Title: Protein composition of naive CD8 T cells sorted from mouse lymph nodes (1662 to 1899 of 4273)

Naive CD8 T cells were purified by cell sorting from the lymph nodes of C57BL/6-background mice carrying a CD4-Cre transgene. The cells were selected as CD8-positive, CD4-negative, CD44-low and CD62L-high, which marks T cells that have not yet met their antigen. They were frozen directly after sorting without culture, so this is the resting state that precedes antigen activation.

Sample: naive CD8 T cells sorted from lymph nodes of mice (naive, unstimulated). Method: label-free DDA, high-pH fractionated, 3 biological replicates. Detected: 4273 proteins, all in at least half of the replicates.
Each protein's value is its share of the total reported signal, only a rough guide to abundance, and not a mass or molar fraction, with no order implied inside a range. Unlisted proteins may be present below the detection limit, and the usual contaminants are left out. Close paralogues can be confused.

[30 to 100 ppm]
Alanyl-tRNA editing protein Aarsd1 (Aarsd1) [Q3THG9]; Arf-GAP with coiled-coil, ANK repeat and PH domain-containing protein 2 (Acap2) [Q6ZQK5]; Acetyl-CoA acetyltransferase, cytosolic (Acat2) [Q8CAY6]; Golgi resident protein GCP60 (Acbd3) [Q8BMP6]; Low molecular weight phosphotyrosine protein phosphatase (Acp1) [Q9D358]; Long-chain-fatty-acid--CoA ligase 4 (Acsl4) [Q9QUJ7]; ADP-ribosylhydrolase ARH3 (Adprs) [Q8CG72]; Proteasomal ubiquitin receptor ADRM1 (Adrm1) [Q9JKV1]; Arf-GAP domain and FG repeat-containing protein 1 (Agfg1) [Q8K2K6]; Protein argonaute-1 (Ago1) [Q8CJG1]; RAC-beta serine/threonine-protein kinase (Akt2) [Q60823]; Dolichyl-phosphate beta-glucosyltransferase (Alg5) [Q9DB25]; Rabankyrin-5 (Ankfy1) [Q810B6]; Annexin A2 (Anxa2) [P07356]; AP-2 complex subunit alpha-2 (Ap2a2) [P17427]; DCC-interacting protein 13-alpha (Appl1) [Q8K3H0]; ADP-ribosylation factor GTPase-activating protein 2 (Arfgap2) [Q99K28]; Rho guanine nucleotide exchange factor 18 (Arhgef18) [Q6P9R4]; AT-rich interactive domain-containing protein 4A (Arid4a) [F8VPQ2]; Isoaspartyl peptidase/L-asparaginase (Asrgl1) [Q8C0M9]; V-type proton ATPase subunit H (Atp6v1h) [Q8BVE3]; BRISC and BRCA1-A complex member 1 (Babam1) [Q3UI43]; Apoptosis regulator BAX (Bax) [Q07813]; B-cell receptor-associated protein 29 (Bcap29) [Q61334]; Branched-chain-amino-acid aminotransferase, mitochondrial (Bcat2) [O35855]; BRCA2 and CDKN1A-interacting protein (Bccip) [Q9CWI3]; BolA-like protein 2 (Bola2) [Q8BGS2]; Lys-63-specific deubiquitinase BRCC36 (Brcc3) [P46737].
Bystin (Bysl) [O54825]; Caspase recruitment domain-containing protein 11 (Card11) [Q8CIS0]; Coiled-coil domain-containing protein 86 (Ccdc86) [Q9JJ89]; CD2 antigen cytoplasmic tail-binding protein 2 (Cd2bp2) [Q9CWK3]; T-cell surface glycoprotein CD8 alpha chain (Cd8a) [P01731]; Cell division cycle protein 16 homolog (Cdc16) [Q8R349]; Centromere protein V (Cenpv) [Q9CXS4]; Chromodomain-helicase-DNA-binding protein 1 (Chd1) [P40201]; Chromodomain-helicase-DNA-binding protein 1-like (Chd1l) [Q9CXF7]; Charged multivesicular body protein 1B1 (Chmp1b1) [Q99LU0]; Cytoskeleton-associated protein 5 (Ckap5) [A2AGT5]; Chloride channel CLIC-like protein 1 (Clcc1) [Q99LI2]; Protein CLEC16A (Clec16a) [Q80U30]; Cytidine monophosphate-N-acetylneuraminic acid hydroxylase (Cmah) [Q61419]; CCR4-NOT transcription complex subunit 3 (Cnot3) [Q8K0V4]; Coatomer subunit gamma-2 (Copg2) [Q9QXK3]; COP9 signalosome complex subunit 3 (Cops3) [O88543]; Cleavage and polyadenylation specificity factor subunit 7 (Cpsf7) [Q8BTV2]; Carnitine O-palmitoyltransferase 2, mitochondrial (Cpt2) [P52825]; Crk-like protein (Crkl) [P47941]; Casein kinase II subunit alpha' (Csnk2a2) [O54833]; Cathepsin S (Ctss) [O70370]; Cytohesin-1 (Cyth1) [Q9QX11]; Cytohesin-4 (Cyth4) [Q80YW0]; Lipoamide acyltransferase component of branched-chain alpha-keto acid dehydrogenase complex, mitochondrial (Dbt) [P53395]; DDB1- and CUL4-associated factor 13 (Dcaf13) [Q6PAC3]; ATP-dependent DNA helicase DDX31 (Ddx31) [Q6NZQ2]; ATP-dependent RNA helicase DDX51 (Ddx51) [Q6P9R1].
Probable ATP-dependent RNA helicase DDX52 (Ddx52) [Q8K301]; Density-regulated protein (Denr) [Q9CQJ6]; Diacylglycerol kinase zeta (Dgkz) [Q80UP3]; Pre-mRNA-splicing factor ATP-dependent RNA helicase DHX16 (Dhx16) [G3X8X0]; ATP-dependent RNA helicase DHX30 (Dhx30) [Q99PU8]; Death-inducer obliterator 1 (Dido1) [Q8C9B9]; DNA methyltransferase 1-associated protein 1 (Dmap1) [Q9JI44]; Enhancer of mRNA-decapping protein 3 (Edc3) [Q8K2D3]; Polycomb protein EED (Eed) [Q921E6]; EF-hand domain-containing protein D2 (Efhd2) [Q9D8Y0]; Eukaryotic translation initiation factor 4E (Eif4e) [P63073]; Elongin-A (Eloa) [Q8CB77]; Elongator complex protein 3 (Elp3) [Q9CZX0]; Embigin (Emb) [P21995]; ER membrane protein complex subunit 1 (Emc1) [Q8C7X2]; Echinoderm microtubule-associated protein-like 3 (Eml3) [Q8VC03]; Enolase-phosphatase E1 (Enoph1) [Q8BGB7]; Endoplasmic reticulum metallopeptidase 1 (Ermp1) [Q3UVK0]; Fas apoptotic inhibitory molecule 1 (Faim) [Q9WUD8]; Protein FAM50A (Fam50a) [Q9WV03]; Tyrosine-protein kinase Fyn (Fyn) [P39688]; GTPase-activating protein and VPS9 domain-containing protein 1 (Gapvd1) [Q6PAR5]; Transcriptional repressor p66 alpha (Gatad2a) [Q8CHY6]; ATPase GET3 (Get3) [O54984]; Gamma-glutamylcyclotransferase (Ggct) [Q9D7X8]; GTPase IMAP family member 3 (Gimap3) [Q99MI6]; Beta-galactosidase (Glb1) [P23780]; Nucleolar GTP-binding protein 2 (Gnl2) [Q99LH1].
Golgin subfamily A member 3 (Golga3) [P55937]; GRAM domain-containing protein 4 (Gramd4) [Q8CB44]; Glutathione S-transferase theta-2 (Gstt2) [Q61133]; Transcription initiation factor IIB (Gtf2b) [P62915]; General transcription factor 3C polypeptide 1 (Gtf3c1) [Q8K284]; Very-long-chain (3R)-3-hydroxyacyl-CoA dehydratase 3 (Hacd3) [Q8K2C9]; Hydroxyacyl-coenzyme A dehydrogenase, mitochondrial (Hadh) [Q61425]; Hepatoma-derived growth factor-related protein 3 (Hdgfl3) [Q9JMG7]; Beta-hexosaminidase subunit alpha (Hexa) [P29416]; Protein HEXIM1 (Hexim1) [Q8R409]; High mobility group protein 20A (Hmg20a) [Q9DC33]; Estradiol 17-beta-dehydrogenase 11 (Hsd17b11) [Q9EQ06]; Very-long-chain 3-oxoacyl-CoA reductase (Hsd17b12) [O70503]; Interferon-induced 35 kDa protein homolog (Ifi35) [Q9D8C4]; Antiviral innate immune response effector IFIT1 (Ifit1) [Q64282]; Cation-independent mannose-6-phosphate receptor (Igf2r) [Q07113]; 2-hydroxyacyl-CoA lyase 2 (Ilvbl) [Q8BU33]; U3 small nucleolar ribonucleoprotein protein IMP3 (Imp3) [Q921Y2]; Inosine-5'-monophosphate dehydrogenase 1 (Impdh1) [P50096]; Integrator complex subunit 13 (IntS13) [Q8QZV7]; Inosine triphosphate pyrophosphatase (Itpa) [Q9D892]; Lysine-specific demethylase 2A (Kdm2a) [P59997]; KRR1 small subunit processome component homolog (Krr1) [Q8BGA5]; Serine beta-lactamase-like protein LACTB, mitochondrial (Lactb) [Q9EP89]; Ribosomal biogenesis protein LAS1L (Las1l) [A2BE28]; Linker for activation of T-cells family member 1 (Lat) [O54957]; Protein LLP homolog (Llph) [Q9D945]; U6 snRNA-associated Sm-like protein LSm7 (Lsm7) [Q9CQQ8].
Beta-mannosidase (Manba) [Q8K2I4]; Mitogen-activated protein kinase kinase kinase kinase 4 (Map4k4) [P97820]; Mitogen-activated protein kinase 14 (Mapk14) [P47811]; Mediator of DNA damage checkpoint protein 1 (Mdc1) [Q5PSV9]; LRP chaperone MESD (Mesd) [Q9ERE7]; RNA N(6)-adenosine-methyltransferase METTL16 (Mettl16) [Q9CQG2]; Macrophage migration inhibitory factor (Mif) [P34884]; Mortality factor 4-like protein 1 (Morf4l1) [P60762]; Putative helicase MOV-10 (Mov10) [P23249]; Major vault protein (Mvp) [Q9EQK5]; Unconventional myosin-XVIIIa (Myo18a) [Q9JMH9]; Alpha-soluble NSF attachment protein (Napa) [Q9DB05]; SH2/SH3 adapter protein Nck1 (Nck1) [Q99M51]; Nuclear receptor coactivator 5 (Ncoa5) [Q91W39]; Nuclear receptor corepressor 1 (Ncor1) [Q60974]; Serine/threonine-protein kinase Nek9 (Nek9) [Q8K1R7]; Negative elongation factor E (Nelfe) [P19426]; Neuroguidin (Ngdn) [Q9DB96]; 60S ribosome subunit biogenesis protein NIP7 homolog (Nip7) [Q9CXK8]; Protein NipSnap homolog 1 (Nipsnap1) [O55125]; Notchless protein homolog 1 (Nle1) [Q8VEJ4]; Nucleolar protein 11 (Nol11) [Q8BJW5]; U3 small nucleolar RNA-associated protein NOL7 (Nol7) [Q9D7Z3]; Nucleolar protein 8 (Nol8) [Q3UHX0]; Nucleolar protein 16 (Nop16) [Q9CPT5]; NPC intracellular cholesterol transporter 2 (Npc2) [Q9Z0J0]; GTPase NRas (Nras) [P08556]; 7-methylguanosine phosphate-specific 5'-nucleotidase (Nt5c3b) [Q3UFY7].
5'-nucleotidase domain-containing protein 1 (Nt5dc1) [Q8C5P5]; 2'-5'-oligoadenylate synthase 3 (Oas3) [Q8VI93]; Oxysterol-binding protein 1 (Osbp) [Q3B7Z2]; Protein kinase C and casein kinase substrate in neurons protein 2 (Pacsin2) [Q9WVE8]; Protein mono-ADP-ribosyltransferase PARP9 (Parp9) [Q8CAS9]; PAX3- and PAX7-binding protein 1 (Paxbp1) [P58501]; Protein-L-isoaspartate(D-aspartate) O-methyltransferase (Pcmt1) [P23506]; PEST proteolytic signal-containing nuclear protein (Pcnp) [Q6P8I4]; Ethanolamine-phosphate cytidylyltransferase (Pcyt2) [Q922E4]; [Pyruvate dehydrogenase (acetyl-transferring)] kinase isozyme 3, mitochondrial (Pdk3) [Q922H2]; PDZ and LIM domain protein 2 (Pdlim2) [Q8R1G6]; Proline-, glutamic acid- and leucine-rich protein 1 (Pelp1) [Q9DBD5]; PHD finger protein 14 (Phf14) [Q9D4H9]; PH-interacting protein (Phip) [Q8VDD9]; Phosphatidylinositol 5-phosphate 4-kinase type-2 alpha (Pip4k2a) [O70172]; Perilipin-3 (Plin3) [Q9DBG5]; Mitochondrial-processing peptidase subunit beta (Pmpcb) [Q9CXT8]; RNA-binding protein PNO1 (Pno1) [Q9CPS7]; DNA polymerase delta catalytic subunit (Pold1) [P52431]; DNA-directed RNA polymerase I subunit RPA34 (Polr1g) [Q76KJ5]; DNA-directed RNA polymerase II subunit RPB3 (Polr2c) [P97760]; Suppressor of SWI4 1 homolog (Ppan) [Q91YU8]; Peptidyl-prolyl cis-trans isomerase E (Ppie) [Q9QZH3]; Protein phosphatase methylesterase 1 (Ppme1) [Q8BVQ5]; Phostensin (Ppp1r18) [Q8BQ30]; Serine/threonine-protein phosphatase 2B catalytic subunit beta isoform (Ppp3cb) [P48453]; Protein kinase C eta type (Prkch) [P23298]; Tyrosine-protein phosphatase non-receptor type 2 (Ptpn2) [Q06180].
Uncharacterized protein FLJ45252 homolog (Q6PIU9); Queuine tRNA-ribosyltransferase catalytic subunit 1 (Qtrt1) [Q9JMA2]; Queuine tRNA-ribosyltransferase accessory subunit 2 (Qtrt2) [B8ZXI1]; Rap guanine nucleotide exchange factor (GEF) 6 (Rapgef6) [Q5NCJ0]; Probable RNA-binding protein 19 (Rbm19) [Q8R3C6]; Reticulocalbin-1 (Rcn1) [Q05186]; Raftlin (Rftn1) [Q6A0D4]; Regulator of G-protein signaling 10 (Rgs10) [Q9CQE5]; Regulator of G-protein signaling 3 (Rgs3) [Q9DC04]; GTP-binding protein Rheb (Rheb) [Q921J2]; Chaperone Ric-8A (Ric8a) [Q3TIR3]; Ras and Rab interactor 3 (Rin3) [P59729]; Receptor-interacting serine/threonine-protein kinase 1 (Ripk1) [Q60855]; Ribosome production factor 1 (Rpf1) [Q7TND5]; Ribosome production factor 2 homolog (Rpf2) [Q9JJ80]; Ribonuclease P protein subunit p30 (Rpp30) [O88796]; Small ribosomal subunit protein eS12 (Rps12) [P63323]; Ribosome-binding protein 1 (Rrbp1) [Q99PL5]; Ribosomal RNA processing protein 1 homolog A (Rrp1) [P56183]; Reticulon-3 (Rtn3) [Q9ES97]; SAP30-binding protein (Sap30bp) [Q02614]; Small COPII coat GTPase SAR1B (Sar1b) [Q9CQC9]; Protein strawberry notch homolog 1 (Sbno1) [Q689Z5]; Protein SDA1 homolog (Sdad1) [Q80UZ2]; Translocation protein SEC63 homolog (Sec63) [Q8VHE0]; Splicing factor 3B subunit 4 (Sf3b4) [Q8QZY9]; Monocarboxylate transporter 1 (Slc16a1) [P53986]; Choline transporter-like protein 2 (Slc44a2) [Q8BY89].
Pre-mRNA-splicing factor SLU7 (Slu7) [Q8BHJ9]; SWI/SNF-related matrix-associated actin-dependent regulator of chromatin subfamily A member 2 (Smarca2) [Q6DIC0]; SWI/SNF complex subunit SMARCC1 (Smarcc1) [P97496]; Small nuclear ribonucleoprotein-associated protein B (Snrpb/Snrpn) [P27048]; Small nuclear ribonucleoprotein F (Snrpf) [P62307]; Sorting nexin-12 (Snx12) [O70493]; Signal transducer and activator of transcription 5B (Stat5b) [P42232]; Signal transducer and transcription activator 6 (Stat6) [P52633]; Serine/threonine-protein kinase 17B (Stk17b) [Q8BG48]; Dolichyl-diphosphooligosaccharide--protein glycosyltransferase subunit STT3B (Stt3b) [Q3TDQ1]; Tubulin-specific chaperone A (Tbca) [P48428]; Tuftelin-interacting protein 11 (Tfip11) [Q9ERA6]; THO complex subunit 3 (Thoc3) [Q8VE80]; Thymosin beta-4 (Tmsb4x) [P20065]; Target of EGR1 protein 1 (Toe1) [Q9D2E2]; DNA topoisomerase 2-alpha (Top2a) [Q01320]; E3 ubiquitin-protein ligase TRIM33 (Trim33) [Q99PP7]; tRNA methyltransferase 10 homolog C (Trmt10c) [Q3UFY8]; tRNA (adenine(58)-N(1))-methyltransferase non-catalytic subunit TRM6 (Trmt6) [Q8CE96]; Transcription termination factor 1 (Ttf1) [Q62187]; Transthyretin (Ttr) [P07309]; Tubulin alpha-1A chain (Tuba1a/Tuba3a) [P68369]; NEDD8-activating enzyme E1 catalytic subunit (Uba3) [Q8C878]; Ubiquitin-associated and SH3 domain-containing protein A (Ubash3a) [Q3V3E1]; Nucleolar pre-ribosomal-associated protein 1 (Urb1) [Q571H0]; Ubiquitin carboxyl-terminal hydrolase 19 (Usp19) [Q3UJD6]; Ubiquitin carboxyl-terminal hydrolase 4 (Usp4) [P35123]; U3 small nucleolar RNA-associated protein 25 homolog (Utp25) [Q8BTT6].
Something about silencing protein 10 (Utp3) [Q9JI13]; Deubiquitinating protein VCPIP1 (Vcpip1) [Q8CDG3]; Intermembrane lipid transfer protein VPS13C (Vps13c) [Q8BX70]; von Willebrand factor A domain-containing protein 5A (Vwa5a) [Q99KC8]; WASH complex subunit 2 (Washc2) [Q6PGL7]; WD repeat-containing protein 89 (Wdr89) [Q9D0R9]; Serine/threonine-protein kinase WNK1 (Wnk1) [P83741]; Exportin-5 (Xpo5) [Q924C1]; YTH domain-containing family protein 3 (Ythdf3) [Q8BYK6]; Z-DNA-binding protein 1 (Zbp1) [Q9QY24]; Zinc finger CCCH domain-containing protein 13 (Zc3h13) [E9Q784]; Zinc finger RNA-binding protein (Zfr) [O88532]; Zinc finger protein 143 (Znf143) [O70230]; Cytoplasmic 60S subunit biogenesis factor ZNF622 (Znf622) [Q91VY9].